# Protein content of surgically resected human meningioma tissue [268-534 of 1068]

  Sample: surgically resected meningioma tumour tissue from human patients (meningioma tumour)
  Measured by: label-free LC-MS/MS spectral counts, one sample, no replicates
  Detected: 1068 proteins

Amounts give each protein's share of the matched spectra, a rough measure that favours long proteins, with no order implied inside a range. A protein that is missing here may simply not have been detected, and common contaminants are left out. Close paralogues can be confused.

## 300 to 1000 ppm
gene	accession	description
AARS1	P49588	Alanine--tRNA ligase, cytoplasmic
ACADVL	P49748	Very long-chain specific acyl-CoA dehydrogenase, mitochondrial
ACLY	P53396	ATP-citrate synthase
ACTR1A	P61163	Alpha-centractin
ACTR2	P61160	Actin-related protein 2
AFDN	P55196	Afadin
AGRN	O00468	Agrin
AGT	P01019	Angiotensinogen
AIMP1	Q12904	Aminoacyl tRNA synthase complex-interacting multifunctional protein 1
AKR1B1	P15121	Aldo-keto reductase family 1 member B1
ALCAM	Q13740	CD166 antigen
AMBP	P02760	Protein AMBP
ANK1	P16157	Ankyrin-1
ANP32A	P39687	Acidic leucine-rich nuclear phosphoprotein 32 family member A
ANXA7	P20073	Annexin A7
AP2A1	O95782	AP-2 complex subunit alpha-1
AP2B1	P63010	AP-2 complex subunit beta
APEX1	P27695	DNA repair nuclease/redox regulator APEX1
APOA2	P02652	Apolipoprotein A-II
APOE	P02649	Apolipoprotein E
APRT	P07741	Adenine phosphoribosyltransferase
ARHGAP1	Q07960	Rho GTPase-activating protein 1
ARHGDIA	P52565	Rho GDP-dissociation inhibitor 1
ARPC1B	O15143	Actin-related protein 2/3 complex subunit 1B
ARPC2	O15144	Actin-related protein 2/3 complex subunit 2
ATIC	P31939	Bifunctional purine biosynthesis protein ATIC
ATP2A2	P16615	Sarcoplasmic/endoplasmic reticulum calcium ATPase 2
ATP2B4	P23634	Plasma membrane calcium-transporting ATPase 4
ATP5PB	P24539	ATP synthase peripheral stalk subunit b, mitochondrial
ATP6V1A	P38606	V-type proton ATPase catalytic subunit A
BLVRA	P53004	Biliverdin reductase A
BLVRB	P30043	Flavin reductase (NADPH)
C4BPA	P04003	C4b-binding protein alpha chain
CA2	P00918	Carbonic anhydrase 2
CALD1	Q05682	Caldesmon
CALM1	P0DP23	Calmodulin-1
CAPN1	P07384	Calpain-1 catalytic subunit
CAPNS1	P04632	Calpain small subunit 1
CAPZA2	P47755	F-actin-capping protein subunit alpha-2
CAV1	Q03135	Caveolin-1
CBR1	P16152	Carbonyl reductase [NADPH] 1
CCT2	P78371	T-complex protein 1 subunit beta
CCT4	P50991	T-complex protein 1 subunit delta
CCT6A	P40227	T-complex protein 1 subunit zeta
CD14	P08571	Monocyte differentiation antigen CD14
CD163	Q86VB7	Scavenger receptor cysteine-rich type 1 protein M130
CD9	P21926	CD9 antigen
CDC37	Q16543	Hsp90 co-chaperone Cdc37
CDC42	P60953	Cell division control protein 42 homolog
CFB	P00751	Complement factor B
CKB	P12277	Creatine kinase B-type
CLIC4	Q9Y696	Chloride intracellular channel protein 4
CMBL	Q96DG6	Carboxymethylenebutenolidase homolog
CNDP2	Q96KP4	Cytosolic non-specific dipeptidase
COL1A2	P08123	Collagen alpha-2(I) chain
COPB1	P53618	Coatomer subunit beta
COPG1	Q9Y678	Coatomer subunit gamma-1
CORO1A	P31146	Coronin-1A
CPNE1	Q99829	Copine-1
CRABP2	P29373	Cellular retinoic acid-binding protein 2
CTNNA1	P35221	Catenin alpha-1
CTNND1	O60716	Catenin delta-1
CYB5A	P00167	Cytochrome b5
CYC1	P08574	Cytochrome c1, heme protein, mitochondrial
CYFIP1	Q7L576	Cytoplasmic FMR1-interacting protein 1
DCTN1	Q14203	Dynactin subunit 1
DDAH2	O95865	Putative hydrolase DDAH2
DDT	P30046	D-dopachrome decarboxylase
DDX39B	Q13838	Spliceosome RNA helicase DDX39B
DDX3X	O00571	ATP-dependent RNA helicase DDX3X
DDX5	P17844	Probable ATP-dependent RNA helicase DDX5
DHRS7	Q9Y394	Dehydrogenase/reductase SDR family member 7
DHX15	O43143	ATP-dependent RNA helicase DHX15
DNM2	P50570	Dynamin-2
DPYSL3	Q14195	Dihydropyrimidinase-related protein 3
ECHS1	P30084	Enoyl-CoA hydratase, mitochondrial
EEA1	Q15075	Early endosome antigen 1
EEF1D	P29692	Elongation factor 1-delta
EEF1G	P26641	Elongation factor 1-gamma
EFTUD2	Q15029	116 kDa U5 small nuclear ribonucleoprotein component
EGFR	P00533	Epidermal growth factor receptor
EIF3CL	B5ME19	Eukaryotic translation initiation factor 3 subunit C-like protein
EIF4A1	P60842	Eukaryotic initiation factor 4A-I
EMILIN1	Q9Y6C2	EMILIN-1
EPB41	P11171	Protein 4.1
EPRS1	P07814	Bifunctional glutamate/proline--tRNA ligase
ERAP1	Q9NZ08	Endoplasmic reticulum aminopeptidase 1
ERLIN2	O94905	Erlin-2
ERP44	Q9BS26	Endoplasmic reticulum resident protein 44
ESD	P10768	S-formylglutathione hydrolase
ESYT1	Q9BSJ8	Extended synaptotagmin-1
ETFA	P13804	Electron transfer flavoprotein subunit alpha, mitochondrial
ETFB	P38117	Electron transfer flavoprotein subunit beta
FBL	P22087	rRNA 2'-O-methyltransferase fibrillarin
FDPS	P14324	Farnesyl pyrophosphate synthase
FERMT2	Q96AC1	Fermitin family homolog 2
FHL1	Q13642	Four and a half LIM domains protein 1
G6PD	P11413	Glucose-6-phosphate 1-dehydrogenase
GCLC	P48506	Glutamate--cysteine ligase catalytic subunit
GCN1	Q92616	Stalled ribosome sensor GCN1
GDI1	P31150	Rab GDP dissociation inhibitor alpha
GFAP	P14136	Glial fibrillary acidic protein
GLG1	Q92896	Golgi apparatus protein 1
GLO1	Q04760	Lactoylglutathione lyase
GLUL	P15104	Glutamine synthetase
GNAI2	P04899	Guanine nucleotide-binding protein G(i) subunit alpha-2
GNB1	P62873	Guanine nucleotide-binding protein G(I)/G(S)/G(T) subunit beta-1
GNB2	P62879	Guanine nucleotide-binding protein G(I)/G(S)/G(T) subunit beta-2
GOT2	P00505	Aspartate aminotransferase, mitochondrial
GPX1	P07203	Glutathione peroxidase 1
GRHPR	Q9UBQ7	Glyoxylate reductase/hydroxypyruvate reductase
H1-3	P16402	Histone H1.3
H3C1	P68431	Histone H3.1
HADHB	P55084	Trifunctional enzyme subunit beta, mitochondrial
HBG2	P69892	Hemoglobin subunit gamma-2
HCLS1	P14317	Hematopoietic lineage cell-specific protein
HDGF	P51858	Hepatoma-derived growth factor
HIBADH	P31937	3-hydroxyisobutyrate dehydrogenase, mitochondrial
HLA-A	P04439	HLA class I histocompatibility antigen, A alpha chain
HNRNPA1	P09651	Heterogeneous nuclear ribonucleoprotein A1
HNRNPC	P07910	Heterogeneous nuclear ribonucleoproteins C1/C2
HNRNPDL	O14979	Heterogeneous nuclear ribonucleoprotein D-like
HNRNPM	P52272	Heterogeneous nuclear ribonucleoprotein M
HNRNPUL1	Q9BUJ2	Heterogeneous nuclear ribonucleoprotein U-like protein 1
HSD17B10	Q99714	3-hydroxyacyl-CoA dehydrogenase type-2
HSD17B4	P51659	Peroxisomal multifunctional enzyme type 2
HSPB1	P04792	Heat shock protein beta-1
HUWE1	Q7Z6Z7	E3 ubiquitin-protein ligase HUWE1
IDH1	O75874	Isocitrate dehydrogenase [NADP] cytoplasmic
IGHA1	P01876	Immunoglobulin heavy constant alpha 1
IGHG2	P01859	Immunoglobulin heavy constant gamma 2
ILF2	Q12905	Interleukin enhancer-binding factor 2
IMMT	Q16891	MICOS complex subunit MIC60
IMPDH2	P12268	Inosine-5'-monophosphate dehydrogenase 2
ISOC2	Q96AB3	Isochorismatase domain-containing protein 2
ITGB1	P05556	Integrin beta-1
ITIH2	P19823	Inter-alpha-trypsin inhibitor heavy chain H2
KCTD12	Q96CX2	BTB/POZ domain-containing protein KCTD12
KIF5B	P33176	Kinesin-1 heavy chain
KLC1	Q07866	Kinesin light chain 1
KNG1	P01042	Kininogen-1
LAP3	P28838	Cytosol aminopeptidase
LARS1	Q9P2J5	Leucine--tRNA ligase, cytoplasmic
LIMS1	P48059	LIM and senescent cell antigen-like-containing domain protein 1
LMNB1	P20700	Lamin-B1
LRPPRC	P42704	Leucine-rich PPR motif-containing protein, mitochondrial
LRRC47	Q8N1G4	Leucine-rich repeat-containing protein 47
LTBP2	Q14767	Latent-transforming growth factor beta-binding protein 2
LTBP4	Q8N2S1	Latent-transforming growth factor beta-binding protein 4
MAPRE1	Q15691	Microtubule-associated protein RP/EB family member 1
MATR3	P43243	Matrin-3
MDH1	P40925	Malate dehydrogenase, cytoplasmic
MTHFD1	P11586	C-1-tetrahydrofolate synthase, cytoplasmic
MTPN	P58546	Myotrophin
NAGK	Q9UJ70	N-acetyl-D-glucosamine kinase
NAMPT	P43490	Nicotinamide phosphoribosyltransferase
NARS1	O43776	Asparagine--tRNA ligase, cytoplasmic
NDUFA5	Q16718	NADH dehydrogenase [ubiquinone] 1 alpha subcomplex subunit 5
NDUFA9	Q16795	NADH dehydrogenase [ubiquinone] 1 alpha subcomplex subunit 9, mitochondrial
NDUFS1	P28331	NADH-ubiquinone oxidoreductase 75 kDa subunit, mitochondrial
NDUFS3	O75489	NADH dehydrogenase [ubiquinone] iron-sulfur protein 3, mitochondrial
NID1	P14543	Nidogen-1
NNT	Q13423	NAD(P) transhydrogenase, mitochondrial
NPEPPS	P55786	Puromycin-sensitive aminopeptidase
NSFL1C	Q9UNZ2	NSFL1 cofactor p47
NT5E	P21589	5'-nucleotidase
OGDH	Q02218	2-oxoglutarate dehydrogenase complex component E1
OLA1	Q9NTK5	Obg-like ATPase 1
OLFML1	Q6UWY5	Olfactomedin-like protein 1
OMD	Q99983	Osteomodulin
ORM1	P02763	Alpha-1-acid glycoprotein 1
OXCT1	P55809	Succinyl-CoA:3-ketoacid coenzyme A transferase 1, mitochondrial
P0DOX8	P0DOX8	Immunoglobulin lambda-1 light chain
PAFAH1B1	P43034	Platelet-activating factor acetylhydrolase IB subunit beta
PAICS	P22234	Bifunctional phosphoribosylaminoimidazole carboxylase/phosphoribosylaminoimidazole succinocarboxamide synthetase
PCBP1	Q15365	Poly(rC)-binding protein 1
PCYOX1	Q9UHG3	Prenylcysteine oxidase 1
PDIA6	Q15084	Protein disulfide-isomerase A6
PFKL	P17858	ATP-dependent 6-phosphofructokinase, liver type
PFKP	Q01813	ATP-dependent 6-phosphofructokinase, platelet type
PGD	P52209	6-phosphogluconate dehydrogenase, decarboxylating
PGM1	P36871	Phosphoglucomutase-1
PGM2	Q96G03	Phosphopentomutase
PHB2	Q99623	Prohibitin-2
PLIN3	O60664	Perilipin-3
POSTN	Q15063	Periostin
PPA1	Q15181	Inorganic pyrophosphatase
PPP1CB	P62140	Serine/threonine-protein phosphatase PP1-beta catalytic subunit
PRDX3	P30048	Thioredoxin-dependent peroxide reductase, mitochondrial
PRKAR2A	P13861	cAMP-dependent protein kinase type II-alpha regulatory subunit
PRPF19	Q9UMS4	Pre-mRNA-processing factor 19
PSMA7	O14818	Proteasome subunit alpha type-7
PSMC3	P17980	26S proteasome regulatory subunit 6A
PSMD3	O43242	26S proteasome non-ATPase regulatory subunit 3
PTGDS	P41222	Prostaglandin-H2 D-isomerase
PXN	P49023	Paxillin
PYCARD	Q9ULZ3	Apoptosis-associated speck-like protein containing a CARD
PYGL	P06737	Glycogen phosphorylase, liver form
RAB11B	Q15907	Ras-related protein Rab-11B
RAB14	P61106	Ras-related protein Rab-14
RAB7A	P51149	Ras-related protein Rab-7a
RAC1	P63000	Ras-related C3 botulinum toxin substrate 1
RACK1	P63244	Small ribosomal subunit protein RACK1
RAN	P62826	GTP-binding nuclear protein Ran
RAP1B	P61224	Ras-related protein Rap-1b
RARS1	P54136	Arginine--tRNA ligase, cytoplasmic
RNPEP	Q9H4A4	Aminopeptidase B
RPL10A	P62906	Large ribosomal subunit protein uL1
RPL5	P46777	Large ribosomal subunit protein uL18
RPL7A	P62424	Large ribosomal subunit protein eL8
RPL9	P32969	Large ribosomal subunit protein uL6
RPLP2	P05387	Large ribosomal subunit protein P2
RPN1	P04843	Dolichyl-diphosphooligosaccharide--protein glycosyltransferase subunit 1
RPN2	P04844	Dolichyl-diphosphooligosaccharide--protein glycosyltransferase subunit 2
RPS12	P25398	Small ribosomal subunit protein eS12
RPS13	P62277	Small ribosomal subunit protein uS15
RPS17	P08708	Small ribosomal subunit protein eS17
RPS27A	P62979	Ubiquitin-ribosomal protein eS31 fusion protein
RPS3A	P61247	Small ribosomal subunit protein eS1
RPS5	P46782	Small ribosomal subunit protein uS7
RPS8	P62241	Small ribosomal subunit protein eS8
RPSA	P08865	Small ribosomal subunit protein uS2
RRBP1	Q9P2E9	Ribosome-binding protein 1
RSU1	Q15404	Ras suppressor protein 1
RTRAF	Q9Y224	RNA transcription, translation and transport factor protein
S100A10	P60903	Protein S100-A10
SEC31A	O94979	Protein transport protein Sec31A
SEPTIN2	Q15019	Septin-2
SERBP1	Q8NC51	SERPINE1 mRNA-binding protein 1
SERPINF1	P36955	Pigment epithelium-derived factor
SF3B1	O75533	Splicing factor 3B subunit 1
SH3BGRL	O75368	Adapter SH3BGRL
SKP1	P63208	S-phase kinase-associated protein 1
SLC25A4	P12235	ADP/ATP translocase 1
SNRNP200	O75643	U5 small nuclear ribonucleoprotein 200 kDa helicase
SNX2	O60749	Sorting nexin-2
SORBS1	Q9BX66	Sorbin and SH3 domain-containing protein 1
SORD	Q00796	Sorbitol dehydrogenase
SRSF1	Q07955	Serine/arginine-rich splicing factor 1
STOM	P27105	Stomatin
SUB1	P53999	Activated RNA polymerase II transcriptional coactivator p15
SULT1A1	P50225	Sulfotransferase 1A1
SYNCRIP	O60506	Heterogeneous nuclear ribonucleoprotein Q
TAGLN	Q01995	Transgelin
TCP1	P17987	T-complex protein 1 subunit alpha
TGM2	P21980	Protein-glutamine gamma-glutamyltransferase 2
THBS1	P07996	Thrombospondin-1
THSD4	Q6ZMP0	Thrombospondin type-1 domain-containing protein 4
TMOD3	Q9NYL9	Tropomodulin-3
TMPO	P42167	Lamina-associated polypeptide 2, isoforms beta/gamma
TMSB4X	P62328	Thymosin beta-4
TNS1	Q9HBL0	Tensin-1
TNXB	P22105	Tenascin-X
TPM3	P06753	Tropomyosin alpha-3 chain
TRIM28	Q13263	Transcription intermediary factor 1-beta
TUBB6	Q9BUF5	Tubulin beta-6 chain
TXNDC5	Q8NBS9	Thioredoxin domain-containing protein 5
UGGT1	Q9NYU2	UDP-glucose:glycoprotein glucosyltransferase 1
UQCRC1	P31930	Cytochrome b-c1 complex subunit 1, mitochondrial
USP14	P54578	Ubiquitin carboxyl-terminal hydrolase 14
VARS1	P26640	Valine--tRNA ligase
VDAC3	Q9Y277	Non-selective voltage-gated ion channel VDAC3
VPS35	Q96QK1	Vacuolar protein sorting-associated protein 35
VTN	P04004	Vitronectin
WARS1	P23381	Tryptophan--tRNA ligase, cytoplasmic
YWHAB	P31946	14-3-3 protein beta/alpha
YWHAQ	P27348	14-3-3 protein theta